Title: Anti-PRG-1 co-immunoprecipitation from adult Caenorhabditis elegans, wild type versus prg-1 mutant

PRG-1 is the Piwi-family Argonaute of C. elegans. It binds 21U piRNAs and sits in germline P granules, where it starts silencing of foreign transcripts. An antibody against PRG-1 was used to pull down proteins from whole-worm lysates of wild-type adults and of prg-1(n4357) deletion mutants that lack the protein. Comparing the two separates proteins that depend on PRG-1 from those the antibody or beads capture on their own.

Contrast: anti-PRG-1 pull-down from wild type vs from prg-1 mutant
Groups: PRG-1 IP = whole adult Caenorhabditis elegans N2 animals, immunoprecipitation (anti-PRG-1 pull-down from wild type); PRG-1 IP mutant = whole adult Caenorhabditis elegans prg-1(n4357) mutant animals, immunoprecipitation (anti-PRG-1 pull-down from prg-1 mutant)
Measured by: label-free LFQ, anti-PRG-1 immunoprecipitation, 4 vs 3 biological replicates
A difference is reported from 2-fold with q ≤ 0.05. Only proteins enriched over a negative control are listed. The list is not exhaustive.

Of 714 proteins tested, 14 were higher and 1 lower in “PRG-1 IP” than in “PRG-1 IP mutant”.

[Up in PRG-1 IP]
symbol,protein,fold change,same direction in
spr-5,Lysine-specific histone demethylase 1,14×,4/4
hecd-1,E3 ubiquitin-protein ligase hecd-1,9.6×,4/4
mat-1,Cell division cycle protein 27 homolog,8.1×,4/4
swsn-1,SWI/SNF complex subunit SMARCC2,3.6×,4/4
swsn-7,SWI/SNF chromatin remodeling complex subunit swsn-7,3.4×,4/4
ntl-3,Not3 domain-containing protein,2.7×,4/4
CELE_Y39A1A.3,Sjogren's syndrome/scleroderma autoantigen 1 (Autoantigen p27),2.7×,4/4
ccr-4,poly(A)-specific ribonuclease,2.4×,4/4

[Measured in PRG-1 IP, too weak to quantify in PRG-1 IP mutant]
gene name,protein,replicates detected
prg-1,Piwi-like protein,4/4
deps-1,P-granule-associated protein deps-1,4/4
vet-2,Very Early Transcript,4/4
B0041.8,Plus3 domain-containing protein,4/4
CELE_D1086.17,TransThyretin-Related family domain,4/4
sin-3,Paired amphipathic helix protein sin-3,4/4

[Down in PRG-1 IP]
gene,protein,fold change,same direction in
atp-5,"ATP synthase subunit d, mitochondrial",5.5×,4/4

PRG-1 itself and the constitutive P granule protein DEPS-1, its reported direct partner, were detected only in the wild-type pull-down. Other enriched proteins include the chromatin factors SPR-5 (an LSD1 histone demethylase homolog), SIN-3 and SWI/SNF subunits, as well as the CCR4–NOT deadenylase components CCR-4 and NTL-3. The lysates came from whole animals, so some associations may have formed after lysis rather than in germ cells.